Title: Lig3 – DNA ligase in Rattus norvegicus [A0A096MKE9]

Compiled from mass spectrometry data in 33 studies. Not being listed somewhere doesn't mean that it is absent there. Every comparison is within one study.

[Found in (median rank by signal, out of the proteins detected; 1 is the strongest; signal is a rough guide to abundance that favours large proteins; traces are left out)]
- R28 cells  no. 540 of 4200 (1 study)
- heart primordium  no. 1300 of 7200 (1 study)
- INS-1 cells  no. 1500 of 5000 (1 study)
- RCS cells  no. 1300 of 3400 (1 study)
- primitive heart tube  no. 1900 of 7100 (1 study)
- liver  no. 1800 of 4100 (4 studies, 140 to 2900)
- spermatids  no. 1800 of 4200 (1 study)
- spermatocytes  no. 1900 of 4300 (1 study)
- cardiomyocytes  no. 2100 of 5500 (1 study)
- thymus  no. 1900 of 3800 (1 study)
- NR8383 cells  no. 2300 of 6000 (1 study)
- testis  no. 2300 of 5600 (1 study)
- cultured neuronal cells  no. 2500 of 6300 (1 study)
- prostate  no. 2000 of 3900 (1 study)
- cortical neurons  no. 2400 of 4700 (1 study)
- oligodendrocyte precursor cells  no. 2200 of 3400 (1 study)
- heart  no. 3000 of 6500 (2 studies, 2000 to 4000)
- INS-1E cells  no. 3800 of 10000 (1 study)
- lung  no. 3300 of 7600 (2 studies, 3100 to 3500)
- bone marrow mesenchymal stromal cells  no. 3200 of 7300 (1 study)
- Sertoli cells  no. 2500 of 4400 (1 study)
- kidney  no. 3500 of 7300 (3 studies, 3300 to 4700)
- submandibular gland  no. 2900 of 4700 (1 study)
- spinal cord  no. 3700 of 7100 (1 study)
- frontal cortex  no. 3900 of 6700 (1 study)
- hippocampus  no. 4100 of 6800 (4 studies, 3000 to 5500)
- glomerulus  no. 4200 of 6200 (1 study)
- neurointermediate lobe of pituitary  no. 5100 of 7800 (1 study)

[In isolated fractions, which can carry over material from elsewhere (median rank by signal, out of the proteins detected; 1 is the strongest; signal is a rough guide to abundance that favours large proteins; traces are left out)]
- INS-1E cells, membranes  no. 1600 of 9300 (1 study)

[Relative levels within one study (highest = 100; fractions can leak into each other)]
- testis 100, lung 58, kidney 50, skeletal muscle 40
- fractions of INS-1E cells: membranes 100, whole 31, nucleus 18, cytoplasm 2

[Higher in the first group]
- thapsigargin 200 nM (24 h) vs untreated, in rat INS-1E insulinoma cells: 2x (n=2)
- 3 days of differentiation vs undifferentiated myoblasts, in membrane-enriched fraction of rat L6 myoblast cell line differentiated into myotubes: 1.4x (n=3)
- 7-day myotubes vs undifferentiated myoblasts, in membrane-enriched fraction of rat L6 myoblast cell line differentiated into myotubes: 1.4x (n=3)

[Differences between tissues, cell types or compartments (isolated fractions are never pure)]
- cytoplasm vs total lysate, in Rattus norvegicus INS-1E cells: 20x lower (n=3)
- membrane fraction vs total lysate, in Rattus norvegicus INS-1E cells: 2.6x higher (n=3)
- nucleus vs total lysate, in Rattus norvegicus INS-1E cells: 1.8x lower (n=3)
- testis vs kidney, in Rattus norvegicus: 2.1x higher (n=4)